Mytilus galloprovincialis MGAL_10B068987, Glycine cleavage system P protein

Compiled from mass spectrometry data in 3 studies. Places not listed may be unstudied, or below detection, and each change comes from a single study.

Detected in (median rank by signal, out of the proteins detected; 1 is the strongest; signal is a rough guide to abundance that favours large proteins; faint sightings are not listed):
oocytes  no. 420 of 2700 (1 study)
gill  no. 1000 of 3600 (1 study)
hemocytes  no. 720 of 1100 (1 study)